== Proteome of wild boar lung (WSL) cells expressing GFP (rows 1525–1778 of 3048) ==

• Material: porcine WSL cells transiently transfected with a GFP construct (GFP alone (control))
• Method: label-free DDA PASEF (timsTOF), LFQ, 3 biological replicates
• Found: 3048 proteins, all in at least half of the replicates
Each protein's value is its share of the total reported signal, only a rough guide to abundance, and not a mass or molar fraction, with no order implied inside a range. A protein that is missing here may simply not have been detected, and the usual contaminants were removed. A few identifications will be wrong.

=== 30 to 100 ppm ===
id	protein name
ACADL	Long-chain specific acyl-CoA dehydrogenase, mitochondrial
DHDH	Trans-1,2-dihydrobenzene-1,2-diol dehydrogenase
ENSSSCP00000000193	ENSSSCG00000000185 protein kinase AMP-activated non-catalytic subunit gamma 1 - VGNC Symbol VGNC:103314
ENSSSCP00000001451	ENSSSCG00000001372 G protein nucleolar 1 (putative) - NCBI gene (formerly Entrezgene) 100151741
ENSSSCP00000001627	ENSSSCG00000001499 dystonin - HGNC:1090
ENSSSCP00000002136	ENSSSCG00000001955 signal recognition particle 54 - VGNC Symbol VGNC:93459
ENSSSCP00000002576	ENSSSCG00000002377 eukaryotic translation initiation factor 2B subunit beta - VGNC Symbol VGNC:87610
ENSSSCP00000002836	ENSSSCG00000002627 glutathione S-transferase alpha 4 - NCBI gene (formerly Entrezgene) 100152951
ENSSSCP00000002923	ENSSSCG00000002708 transmembrane protein 231 - VGNC Symbol VGNC:98377
ENSSSCP00000003089	ENSSSCG00000002869 LSM14A mRNA processing body assembly factor - VGNC Symbol VGNC:89872
ENSSSCP00000003097	ENSSSCG00000031169 descr. not available
ENSSSCP00000003392	ENSSSCG00000003134 glutamate rich WD repeat containing 1 - VGNC Symbol VGNC:88712
ENSSSCP00000003691	ENSSSCG00000003405 peroxisomal biosis factor 14 - VGNC Symbol VGNC:91325
ENSSSCP00000004295	ENSSSCG00000003973 CTP synthase 1 - VGNC Symbol VGNC:87070
ENSSSCP00000004540	ENSSSCG00000004205 Rho GTPase activating protein 18 - VGNC Symbol VGNC:85460
ENSSSCP00000004730	ENSSSCG00000004382 SEC63 homolog protein translocation regulator - VGNC Symbol VGNC:103172
ENSSSCP00000005264	ENSSSCG00000004893 vacuolar protein sorting 4 homolog B - VGNC Symbol VGNC:94857
ENSSSCP00000005597	ENSSSCG00000005207 endoplasmic reticulum metallopeptidase 1 - VGNC Symbol VGNC:87777
ENSSSCP00000005639	ENSSSCG00000005247 tight junction protein 2 - VGNC Symbol VGNC:103188
ENSSSCP00000006721	ENSSSCG00000006304 mitochondrial pyruvate carrier 2 - VGNC Symbol VGNC:98819
ENSSSCP00000006968	ENSSSCG00000006539 SHC adaptor protein 1 - VGNC Symbol VGNC:92837
ENSSSCP00000007227	ENSSSCG00000006776 Mov10 RISC complex RNA helicase - VGNC Symbol VGNC:90316
ENSSSCP00000007286	ENSSSCG00000006831 sortilin 1 - VGNC Symbol VGNC:93343
ENSSSCP00000007820	ENSSSCG00000007342 regulation of nuclear pre-mRNA domain containing 1B - VGNC Symbol VGNC:95785
ENSSSCP00000008239	ENSSSCG00000007715 abhydrolase domain containing 11 - VGNC Symbol VGNC:84970
ENSSSCP00000008734	ENSSSCG00000008181 thioredoxin domain containing 9 - VGNC Symbol VGNC:94609
ENSSSCP00000008829	ENSSSCG00000022786 mannosyl-oligosaccharide glucosidase - VGNC Symbol VGNC:90297
ENSSSCP00000008964	ENSSSCG00000008400 cilia and flagella associated protein 36 - VGNC Symbol VGNC:86599
ENSSSCP00000009389	ENSSSCG00000008808 glucosamine-6-phosphate deaminase 2 - VGNC Symbol VGNC:88545
ENSSSCP00000009479	ENSSSCG00000008887 nuclear assembly factor 1 ribonucleoprotein - VGNC Symbol VGNC:90568
ENSSSCP00000009687	ENSSSCG00000009077 polo like kinase 4 - HGNC:11397
ENSSSCP00000009932	ENSSSCG00000009310 RNA polymerase I and III subunit D - HGNC:20422
ENSSSCP00000010183	ENSSSCG00000009536 arginine and glutamate rich 1 - VGNC Symbol VGNC:85456
ENSSSCP00000010275	ENSSSCG00000009625 PDZ and LIM domain 2 - VGNC Symbol VGNC:91282
ENSSSCP00000010312	ENSSSCG00000009657 protein phosphatase 2 regulatory subunit Balpha - VGNC Symbol VGNC:91748
ENSSSCP00000010565	ENSSSCG00000009898 GCN1 activator of EIF2AK4 - VGNC Symbol VGNC:88390
ENSSSCP00000010801	ENSSSCG00000010128 of 2 Hsap:septin 5 - HGNC:9164
ENSSSCP00000011255	ENSSSCG00000010565 deleted in primary ciliary dyskinesia homolog (mouse) - HGNC:24542
ENSSSCP00000011364	ENSSSCG00000010665 shootin 1 - VGNC Symbol VGNC:92862
ENSSSCP00000011453	ENSSSCG00000010743 BRCA2 and CDKN1A interacting protein - VGNC Symbol VGNC:85775
ENSSSCP00000011728	ENSSSCG00000010995 charged multivesicular body protein 5 - NCBI gene (formerly Entrezgene) 100513035
ENSSSCP00000011733	ENSSSCG00000010999 SMU1 DNA replication regulator and spliceosomal factor - VGNC Symbol VGNC:95876
ENSSSCP00000011883	ENSSSCG00000000194 of 1 Hsap:tubulin alpha 4b - HGNC:18637
ENSSSCP00000012289	ENSSSCG00000011529 tRNA nucleotidyl transferase 1 - VGNC Symbol VGNC:94457
ENSSSCP00000012482	ENSSSCG00000011710 eukaryotic translation initiation factor 2A - VGNC Symbol VGNC:87605
ENSSSCP00000012554	ENSSSCG00000011783 eukaryotic translation initiation factor 2B subunit epsilon - VGNC Symbol VGNC:87612
ENSSSCP00000012574	ENSSSCG00000011803 eukaryotic translation initiation factor 4A2 - VGNC Symbol VGNC:87624
ENSSSCP00000012792	ENSSSCG00000012007 heat shock protein family A (Hsp70) member 13 - HGNC:11375
ENSSSCP00000013721	ENSSSCG00000012904 aryl hydrocarbon receptor interacting protein - VGNC Symbol VGNC:85204
ENSSSCP00000013730	ENSSSCG00000012913 protein phosphatase 1 catalytic subunit alpha - VGNC Symbol VGNC:91715
ENSSSCP00000013895	ENSSSCG00000013065 asparaginase and isoaspartyl peptidase 1 - VGNC Symbol VGNC:85589
ENSSSCP00000013928	ENSSSCG00000013094 damage specific DNA binding protein 1 - VGNC Symbol VGNC:87202
ENSSSCP00000014316	ENSSSCG00000013468 thimet oligopeptidase 1 - VGNC Symbol VGNC:93961
ENSSSCP00000014360	ENSSSCG00000013511 HDGF like 2 - VGNC Symbol VGNC:99756
ENSSSCP00000014590	ENSSSCG00000013720 mannosidase alpha class 2B member 1 - VGNC Symbol VGNC:100165
ENSSSCP00000014606	ENSSSCG00000013737 ribonuclease H2 subunit A - VGNC Symbol VGNC:92338
ENSSSCP00000014799	ENSSSCG00000013919 homer scaffold protein 3 - VGNC Symbol VGNC:99759
ENSSSCP00000016412	ENSSSCG00000015480 proline rich coiled-coil 2C - VGNC Symbol VGNC:91867
ENSSSCP00000016772	ENSSSCG00000015826 pyridoxal phosphate binding protein - HGNC:9457
ENSSSCP00000017151	ENSSSCG00000016189 angio associated migratory cell protein - VGNC Symbol VGNC:95868
ENSSSCP00000017538	ENSSSCG00000016553 COPI coat complex subunit gamma 2 - VGNC Symbol VGNC:86898
ENSSSCP00000017999	ENSSSCG00000016989 ribosomal protein L26 like 1 - NCBI gene (formerly Entrezgene) 100216316
ENSSSCP00000018319	ENSSSCG00000017289 DEAD-box helicase 42 - VGNC Symbol VGNC:87222
ENSSSCP00000018637	ENSSSCG00000017584 protein phosphatase 1 regulatory subunit 9B - VGNC Symbol VGNC:91744
ENSSSCP00000018801	ENSSSCG00000017745 UTP6 small subunit processome component - HGNC:18279
ENSSSCP00000018857	ENSSSCG00000017799 carboxypeptidase D - VGNC Symbol VGNC:86935
ENSSSCP00000018945	ENSSSCG00000017885 smoothelin like 2 - VGNC Symbol VGNC:93268
ENSSSCP00000019713	ENSSSCG00000039054 cartilage associated protein - VGNC Symbol VGNC:87006
ENSSSCP00000019807	ENSSSCG00000029519 cytokine induced apoptosis inhibitor 1 - VGNC Symbol VGNC:86693
ENSSSCP00000020151	ENSSSCG00000006029 NudC domain containing 1 - VGNC Symbol VGNC:90949
ENSSSCP00000020257	ENSSSCG00000022932 SNW domain containing 1 - VGNC Symbol VGNC:93302
ENSSSCP00000020951	ENSSSCG00000028879 procollagen-lysine 2-oxoglutarate 5-dioxygenase 3 - VGNC Symbol VGNC:91568
ENSSSCP00000022476	ENSSSCG00000029161 acireductone dioxygenase 1 - VGNC Symbol VGNC:85139
ENSSSCP00000022487	ENSSSCG00000026981 mitochondrial ribosomal protein S6 - VGNC Symbol VGNC:90399
ENSSSCP00000023383	ENSSSCG00000026752 bystin like - NCBI gene (formerly Entrezgene) 100156292
ENSSSCP00000024773	ENSSSCG00000024437 adaptor related protein complex 2 subunit mu 1 - VGNC Symbol VGNC:85386
ENSSSCP00000024945	ENSSSCG00000039619 peptidylprolyl cis/trans isomerase NIMA-interacting 1 - VGNC Symbol VGNC:100325
ENSSSCP00000025052	ENSSSCG00000028978 carbamoyl-phosphate synthetase 2 aspartate transcarbamylase and dihydroorotase - VGNC Symbol VGNC:97042
ENSSSCP00000025556	ENSSSCG00000020984 latexin - VGNC Symbol VGNC:89899
ENSSSCP00000025862	
ENSSSCP00000026970	ENSSSCG00000027206 par-6 family cell polarity regulator beta - VGNC Symbol VGNC:98176
ENSSSCP00000026990	ENSSSCG00000023172 of 1 Hsap:pseudouridine 5-phosphatase - HGNC:16818
ENSSSCP00000027429	ENSSSCG00000025796 notchless homolog 1 - VGNC Symbol VGNC:90776
ENSSSCP00000027816	ENSSSCG00000004339 UFM1 specific ligase 1 - VGNC Symbol VGNC:94684
ENSSSCP00000027828	ENSSSCG00000016226 of 1 Hsap:phenylalanyl-tRNA synthetase subunit beta - HGNC:17800
ENSSSCP00000027866	ENSSSCG00000023354 acyl-CoA dehydrogenase family member 9 - VGNC Symbol VGNC:97861
ENSSSCP00000028847	ENSSSCG00000012202 glycerol kinase - NCBI gene (formerly Entrezgene) 100233182
ENSSSCP00000028977	ENSSSCG00000005904 VPS28 subunit of ESCRT-I - VGNC Symbol VGNC:94846
ENSSSCP00000029167	ENSSSCG00000010056 gamma-glutamyltransferase 1 - NCBI gene (formerly Entrezgene) 397095
ENSSSCP00000030001	ENSSSCG00000012382 of 2 Hsap:immunoglobulin binding protein 1 - HGNC:5461
ENSSSCP00000030229	ENSSSCG00000001410 BAG cochaperone 6 - VGNC Symbol VGNC:97900
ENSSSCP00000030284	ENSSSCG00000011795 insulin like growth factor 2 mRNA binding protein 2 - VGNC Symbol VGNC:89055
ENSSSCP00000030814	ENSSSCG00000007520 GNAS complex locus - NCBI gene (formerly Entrezgene) 100049657
ENSSSCP00000031334	ENSSSCG00000009844 heat shock protein family B (small) member 8 - VGNC Symbol VGNC:96685
ENSSSCP00000031543	ENSSSCG00000037399 descr. not available
ENSSSCP00000031700	ENSSSCG00000016634 caveolin 1 - NCBI gene (formerly Entrezgene) 404693
ENSSSCP00000032110	ENSSSCG00000015872 glycerol-3-phosphate dehydrogenase 2 - VGNC Symbol VGNC:96330
ENSSSCP00000032484	ENSSSCG00000036483 of 2 Hsap:proteasome 26S subunit non-ATPase 9 - HGNC:9567
ENSSSCP00000032609	ENSSSCG00000037637 gamma-glutamyl hydrolase - HGNC:4248
ENSSSCP00000033416	ENSSSCG00000034014 mitochondrial ribosomal protein L40 - VGNC Symbol VGNC:90366
ENSSSCP00000033699	ENSSSCG00000034379 mitogen-activated protein kinase kinase 3 - VGNC Symbol VGNC:99012
ENSSSCP00000034016	ENSSSCG00000005671 carnitine O-acetyltransferase - VGNC Symbol VGNC:86976
ENSSSCP00000034554	ENSSSCG00000032996 solute carrier family 7 member 5 - HGNC:11063
ENSSSCP00000034738	ENSSSCG00000040816 nucleolar protein 7 - VGNC Symbol VGNC:90815
ENSSSCP00000035128	ENSSSCG00000003332 stromal cell derived factor 4 - VGNC Symbol VGNC:92658
ENSSSCP00000035259	ENSSSCG00000011698 glycogenin 1 - VGNC Symbol VGNC:88758
ENSSSCP00000035334	ENSSSCG00000031698 GDP-L-fucose synthase - VGNC Symbol VGNC:94530
ENSSSCP00000035391	ENSSSCG00000025179 NECAP endocytosis associated 1 - VGNC Symbol VGNC:90660
ENSSSCP00000035492	ENSSSCG00000016743 oxoglutarate dehydrogenase - VGNC Symbol VGNC:98168
ENSSSCP00000035767	ENSSSCG00000017360 upstream binding transcription factor - HGNC:12511
ENSSSCP00000036535	ENSSSCG00000039301 UPF1 RNA helicase and ATPase - VGNC Symbol VGNC:94718
ENSSSCP00000036849	ENSSSCG00000038364 of 2 Hsap:mitochondrial ribosomal protein L23 - HGNC:10322
ENSSSCP00000036870	ENSSSCG00000002743 IST1 factor associated with ESCRT-III - VGNC Symbol VGNC:98480
ENSSSCP00000037114	ENSSSCG00000008900 signal recognition particle 72 - VGNC Symbol VGNC:93461
ENSSSCP00000037254	ENSSSCG00000033811 core-binding factor subunit beta - VGNC Symbol VGNC:86221
ENSSSCP00000037579	ENSSSCG00000003586 erythrocyte membrane protein band 4.1 - VGNC Symbol VGNC:87722
ENSSSCP00000038334	ENSSSCG00000012163 ribosomal protein S6 kinase A3 - VGNC Symbol VGNC:92442
ENSSSCP00000038545	ENSSSCG00000033033 toll interacting protein - VGNC Symbol VGNC:94301
ENSSSCP00000038628	ENSSSCG00000001892 secretory carrier membrane protein 2 - VGNC Symbol VGNC:92606
ENSSSCP00000038734	ENSSSCG00000009010 ADP ribosylation factor interacting protein 1 - VGNC Symbol VGNC:85453
ENSSSCP00000038746	ENSSSCG00000030045 protein arginine methyltransferase 5 - VGNC Symbol VGNC:91822
ENSSSCP00000038819	ENSSSCG00000000510 transmembrane protein 19 - VGNC Symbol VGNC:94124
ENSSSCP00000039241	ENSSSCG00000003288 HSPA (Hsp70) binding protein 1 - VGNC Symbol VGNC:96782
ENSSSCP00000040165	ENSSSCG00000039336 G protein subunit alpha 13 - VGNC Symbol VGNC:98997
ENSSSCP00000040250	ENSSSCG00000011408 zinc finger MYND-type containing 10 - VGNC Symbol VGNC:95186
ENSSSCP00000041009	ENSSSCG00000009791 arginine and serine rich coiled-coil 2 - VGNC Symbol VGNC:92488
ENSSSCP00000041015	ENSSSCG00000040575 ISG15 ubiquitin like modifier - VGNC Symbol VGNC:89223
ENSSSCP00000041372	ENSSSCG00000006930 SH3 domain containing GRB2 like endophilin B1 - VGNC Symbol VGNC:92826
ENSSSCP00000042494	ENSSSCG00000015411 protein tyrosine phosphatase non-receptor type 12 - VGNC Symbol VGNC:91973
ENSSSCP00000042678	ENSSSCG00000009793 CAP-Gly domain containing linker protein 1 - VGNC Symbol VGNC:86766
ENSSSCP00000043108	ENSSSCG00000051359 nipsnap homolog 1 - HGNC:7827
ENSSSCP00000043187	ENSSSCG00000008147 four and a half LIM domains 2 - VGNC Symbol VGNC:88128
ENSSSCP00000043392	ENSSSCG00000004854 tight junction protein 1 - VGNC Symbol VGNC:94005
ENSSSCP00000044090	ENSSSCG00000012021 mitochondrial ribosomal protein L39 - VGNC Symbol VGNC:90364
ENSSSCP00000044367	ENSSSCG00000033885 phosducin like 3 - VGNC Symbol VGNC:91247
ENSSSCP00000044829	ENSSSCG00000011610 nucleoporin 210 - VGNC Symbol VGNC:90977
ENSSSCP00000044984	ENSSSCG00000011689 procollagen-lysine 2-oxoglutarate 5-dioxygenase 2 - VGNC Symbol VGNC:91567
ENSSSCP00000045092	ENSSSCG00000010314 adaptor related protein complex 3 subunit mu 1 - VGNC Symbol VGNC:85390
ENSSSCP00000045820	ENSSSCG00000013878 6-phosphogluconolactonase - VGNC Symbol VGNC:91352
ENSSSCP00000046407	ENSSSCG00000033926 nudix hydrolase 1 - VGNC Symbol VGNC:90952
ENSSSCP00000047141	ENSSSCG00000000466 exportin for tRNA - VGNC Symbol VGNC:95008
ENSSSCP00000047447	ENSSSCG00000039119 pyridoxal dependent decarboxylase domain containing 1 - HGNC:28995
ENSSSCP00000047512	ENSSSCG00000033082 hepatocyte growth factor-regulated tyrosine kinase substrate - VGNC Symbol VGNC:88872
ENSSSCP00000047704	ENSSSCG00000002547 of 2 Hsap:kinesin light chain 1 - HGNC:6387
ENSSSCP00000047992	ENSSSCG00000021845 ataxin 2 like - VGNC Symbol VGNC:85691
ENSSSCP00000048882	ENSSSCG00000039221 MOB kinase activator 1A - VGNC Symbol VGNC:90290
ENSSSCP00000049002	ENSSSCG00000002516 tryptophanyl-tRNA synthetase 1 - VGNC Symbol VGNC:94891
ENSSSCP00000049019	ENSSSCG00000016118 cytochrome P450 family 20 subfamily A member 1 - VGNC Symbol VGNC:103366
ENSSSCP00000049152	ENSSSCG00000040333 nucleoporin 62 - VGNC Symbol VGNC:90984
ENSSSCP00000049527	ENSSSCG00000035852 casein kinase 1 delta - VGNC Symbol VGNC:97948
ENSSSCP00000050457	ENSSSCG00000025087 aspartate beta-hydroxylase - VGNC Symbol VGNC:85584
ENSSSCP00000050487	ENSSSCG00000034387 ADP ribosylation factor like GTPase 2 - VGNC Symbol VGNC:97885
ENSSSCP00000050801	ENSSSCG00000009142 SEC24 homolog B COPII coat complex component - VGNC Symbol VGNC:92677
ENSSSCP00000051695	ENSSSCG00000032055 Ro60 Y RNA binding protein - HGNC:11313
ENSSSCP00000051703	ENSSSCG00000017877 ankyrin repeat and FYVE domain containing 1 - VGNC Symbol VGNC:85314
ENSSSCP00000051788	ENSSSCG00000038614 neudesin neurotrophic factor - VGNC Symbol VGNC:90687
ENSSSCP00000051791	ENSSSCG00000005037 endoplasmic reticulum oxidoreductase 1 alpha - VGNC Symbol VGNC:87779
ENSSSCP00000051837	ENSSSCG00000011745 protein kinase C iota - VGNC Symbol VGNC:91809
ENSSSCP00000051855	ENSSSCG00000028123 VPS26 retromer complex component B - NCBI gene (formerly Entrezgene) 100192441
ENSSSCP00000052655	ENSSSCG00000032726 splicing regulatory glutamic acid and lysine rich protein 1 - VGNC Symbol VGNC:93451
ENSSSCP00000052743	ENSSSCG00000006388 DDB1 and CUL4 associated factor 8 - NCBI gene (formerly Entrezgene) 100153655
ENSSSCP00000053239	ENSSSCG00000016613 aminoadipate-semialdehyde synthase - VGNC Symbol VGNC:84944
ENSSSCP00000053701	ENSSSCG00000025942 methylcrotonoyl-CoA carboxylase 1 - VGNC Symbol VGNC:90063
ENSSSCP00000053856	ENSSSCG00000004661 myelin expression factor 2 - VGNC Symbol VGNC:90507
ENSSSCP00000054420	ENSSSCG00000003511 heterochromatin protein 1 binding protein 3 - VGNC Symbol VGNC:88956
ENSSSCP00000054471	ENSSSCG00000035995 inosine triphosphatase - VGNC Symbol VGNC:96384
ENSSSCP00000054684	ENSSSCG00000037979 of 2 Hsap:PTGES3L-AARSD1 readthrough - HGNC:43946
ENSSSCP00000055436	ENSSSCG00000017403 signal transducer and activator of transcription 3 - VGNC Symbol VGNC:93540
ENSSSCP00000055557	ENSSSCG00000014058 clathrin light chain B - VGNC Symbol VGNC:86788
ENSSSCP00000055778	ENSSSCG00000011680 plastin 1 - VGNC Symbol VGNC:91572
ENSSSCP00000055813	ENSSSCG00000011068 descr. not available
ENSSSCP00000056085	ENSSSCG00000035585 of 1 Hsap:tankyrase 1 binding protein 1 - HGNC:19081
ENSSSCP00000056762	ENSSSCG00000026108 CDC42 effector protein 1 - VGNC Symbol VGNC:86455
ENSSSCP00000056898	ENSSSCG00000000600 epidermal growth factor receptor pathway substrate 8 - VGNC Symbol VGNC:87749
ENSSSCP00000057134	ENSSSCG00000005424 nipsnap homolog 3A - HGNC:23619
ENSSSCP00000057159	ENSSSCG00000005846 negative elongation factor complex member B - VGNC Symbol VGNC:90681
ENSSSCP00000057600	ENSSSCG00000009233 glycerol-3-phosphate acyltransferase 3 - VGNC Symbol VGNC:88572
ENSSSCP00000057710	ENSSSCG00000015115 Cbl proto-onco - VGNC Symbol VGNC:86222
ENSSSCP00000057899	ENSSSCG00000024990 mannose phosphate isomerase - VGNC Symbol VGNC:90324
ENSSSCP00000058033	ENSSSCG00000037734 ubiquitin conjugating enzyme E2 M - VGNC Symbol VGNC:94648
ENSSSCP00000058218	ENSSSCG00000038950 valyl-tRNA synthetase 1 - VGNC Symbol VGNC:94800
ENSSSCP00000058242	ENSSSCG00000008515 mediator of cell motility 1 - VGNC Symbol VGNC:90139
ENSSSCP00000058947	ENSSSCG00000028663 RNA binding motif protein 25 - NCBI gene (formerly Entrezgene) 100511390
ENSSSCP00000058996	ENSSSCG00000016572 transportin 3 - VGNC Symbol VGNC:94289
ENSSSCP00000059619	ENSSSCG00000049430 armadillo repeat containing 6 - NCBI gene (formerly Entrezgene) 100512037
ENSSSCP00000059680	ENSSSCG00000028620 ATP binding cassette subfamily D member 3 - VGNC Symbol VGNC:84963
ENSSSCP00000060006	ENSSSCG00000032782 pyridoxamine 5-phosphate oxidase - VGNC Symbol VGNC:91611
ENSSSCP00000060080	ENSSSCG00000001821 unc-45 myosin chaperone A - VGNC Symbol VGNC:94704
ENSSSCP00000060305	ENSSSCG00000004884 thioredoxin related transmembrane protein 3 - VGNC Symbol VGNC:94248
ENSSSCP00000060560	ENSSSCG00000031413 peptidase mitochondrial processing subunit alpha - VGNC Symbol VGNC:91591
ENSSSCP00000060620	ENSSSCG00000015428 pseudouridine synthase 7 - HGNC:26033
ENSSSCP00000060785	ENSSSCG00000003079 PVR cell adhesion molecule - VGNC Symbol VGNC:98546
ENSSSCP00000061170	ENSSSCG00000008143 UDP-glucuronate decarboxylase 1 - VGNC Symbol VGNC:94791
ENSSSCP00000061289	ENSSSCG00000021042 proteasome assembly chaperone 1 - NCBI gene (formerly Entrezgene) 100625573
ENSSSCP00000062359	ENSSSCG00000040887 terminal nucleotidyltransferase 4B - VGNC Symbol VGNC:98649
ENSSSCP00000063047	ENSSSCG00000037355 ring finger protein 115 - VGNC Symbol VGNC:92348
ENSSSCP00000063098	ENSSSCG00000013478 deoxyhypusine hydroxylase - VGNC Symbol VGNC:87400
ENSSSCP00000063302	ENSSSCG00000004478 myosin VI - VGNC Symbol VGNC:103137
ENSSSCP00000063425	ENSSSCG00000013072 fatty acid desaturase 2 - VGNC Symbol VGNC:87876
ENSSSCP00000063465	ENSSSCG00000024748 THUMP domain containing 1 - VGNC Symbol VGNC:93970
ENSSSCP00000063983	ENSSSCG00000013299 APAF1 interacting protein - VGNC Symbol VGNC:85411
ENSSSCP00000064591	ENSSSCG00000016988 endoplasmic reticulum-golgi intermediate compartment 1 - VGNC Symbol VGNC:87770
ENSSSCP00000064722	ENSSSCG00000016824 retinoic acid induced 14 - VGNC Symbol VGNC:92068
ENSSSCP00000064731	ENSSSCG00000028949 nucleoporin 35 - VGNC Symbol VGNC:96229
ENSSSCP00000064828	ENSSSCG00000026612 translocase of inner mitochondrial membrane 50 - VGNC Symbol VGNC:93991
ENSSSCP00000064943	ENSSSCG00000021166 RNA polymerase II associated protein 3 - VGNC Symbol VGNC:92419
ENSSSCP00000065187	ENSSSCG00000014934 cysteine and histidine rich domain containing 1 - VGNC Symbol VGNC:86656
ENSSSCP00000065497	ENSSSCG00000017419 DnaJ heat shock protein family (Hsp40) member C7 - VGNC Symbol VGNC:98987
ENSSSCP00000065780	ENSSSCG00000010834 MIA SH3 domain ER export factor 3 - HGNC:24008
ENSSSCP00000066271	ENSSSCG00000006816 adenosylhomocysteinase like 1 - VGNC Symbol VGNC:97873
ENSSSCP00000066277	ENSSSCG00000035639 telomere repeat binding bouquet formation protein 1 - HGNC:26675
ENSSSCP00000066472	ENSSSCG00000009112 SEC24 homolog D COPII coat complex component - VGNC Symbol VGNC:92679
ENSSSCP00000066823	ENSSSCG00000009881 2-5-oligoadenylate synthetase 2 - VGNC Symbol VGNC:91007
ENSSSCP00000066859	ENSSSCG00000030435 ubiquitin specific peptidase 39 - VGNC Symbol VGNC:94763
ENSSSCP00000067108	ENSSSCG00000000951 cysteine and glycine rich protein 2 - VGNC Symbol VGNC:103226
ENSSSCP00000067740	ENSSSCG00000035863 perilipin 2 - VGNC Symbol VGNC:91558
ENSSSCP00000068005	ENSSSCG00000006126 2 4-dienoyl-CoA reductase 1 - VGNC Symbol VGNC:97961
ENSSSCP00000068099	ENSSSCG00000011864 uridine monophosphate synthetase - VGNC Symbol VGNC:94700
ENSSSCP00000068908	ENSSSCG00000032999 frataxin - VGNC Symbol VGNC:88273
ENSSSCP00000069256	ENSSSCG00000014565 of 3 Hsap:interferon induced transmembrane protein 3 - HGNC:5414
ENSSSCP00000069262	ENSSSCG00000046234 of 1 Hsap:S100 calcium binding protein A16 - HGNC:20441
ENSSSCP00000069995	ENSSSCG00000009854 replication factor C subunit 5 - VGNC Symbol VGNC:92235
ENSSSCP00000070460	ENSSSCG00000017690 mitochondrial rRNA methyltransferase 1 - NCBI gene (formerly Entrezgene) 100513493
ENSSSCP00000070633	ENSSSCG00000000039 DNA polymerase delta interacting protein 3 - VGNC Symbol VGNC:91630
ENSSSCP00000071028	ENSSSCG00000016026 zinc finger CCCH-type containing 15 - VGNC Symbol VGNC:96221
ENSSSCP00000071143	ENSSSCG00000040678 thymidylate synthetase - VGNC Symbol VGNC:94616
ENSSSCP00000071339	ENSSSCG00000038907 DnaJ heat shock protein family (Hsp40) member C8 - VGNC Symbol VGNC:96626
ENSSSCP00000071773	ENSSSCG00000023996 golgi membrane protein 2 - VGNC Symbol VGNC:96582
ENSSSCP00000071865	ENSSSCG00000002639 of 2 Hsap:novel protein (MC1R-TUBB3 readthrough)
ENSSSCP00000071932	ENSSSCG00000006260 lysophospholipase 1 - VGNC Symbol VGNC:98817
ENSSSCP00000072103	ENSSSCG00000039424 MAPK regulated corepressor interacting protein 1 - VGNC Symbol VGNC:99013
ENSSSCP00000072211	ENSSSCG00000039550 ER membrane protein complex subunit 4 - NCBI gene (formerly Entrezgene) 100153736
ENSSSCP00000072410	ENSSSCG00000010306 SEC24 homolog C COPII coat complex component - VGNC Symbol VGNC:92678
ENSSSCP00000072440	ENSSSCG00000026644 DEAD-box helicase 46 - VGNC Symbol VGNC:87223
ENSSSCP00000072775	ENSSSCG00000014416 transcription elongation regulator 1 - VGNC Symbol VGNC:93815
ENSSSCP00000072838	ENSSSCG00000035410 interacts with SUPT6H CTD assembly factor 1 - VGNC Symbol VGNC:96083
ENSSSCP00000072986	ENSSSCG00000040990 descr. not available
ENSSSCP00000073386	ENSSSCG00000003264 CCR4-NOT transcription complex subunit 3 - VGNC Symbol VGNC:86835
ENSSSCP00000073431	ENSSSCG00000005467 hydroxysteroid dehydrogenase like 2 - VGNC Symbol VGNC:88992
ENSSSCP00000073745	ENSSSCG00000010010 pescadillo ribosomal biosis factor 1 - VGNC Symbol VGNC:91317
ENSSSCP00000073828	ENSSSCG00000044155 descr. not available
ENSSSCP00000073860	ENSSSCG00000020744 dual specificity phosphatase 3 - VGNC Symbol VGNC:87486
ENSSSCP00000074250	ENSSSCG00000023983 alkylglycerone phosphate synthase - VGNC Symbol VGNC:96267
ENSSSCP00000074296	ENSSSCG00000011435 twinfilin actin binding protein 2 - VGNC Symbol VGNC:94596
ENSSSCP00000074333	ENSSSCG00000010243 cell division cycle and apoptosis regulator 1 - VGNC Symbol VGNC:86238
ENSSSCP00000074521	ENSSSCG00000036612 TNF alpha induced protein 2 - VGNC Symbol VGNC:94251
ESD	S-formylglutathione hydrolase
FDX1	Adrenodoxin, mitochondrial
HADH	Hydroxyacyl-coenzyme A dehydrogenase, mitochondrial
LAMTOR5	Ragulator complex protein LAMTOR5
NAMPT	Nicotinamide phosphoribosyltransferase
SELENOF	Selenoprotein F
SUMO1	Small ubiquitin-related modifier 1
TES	Testin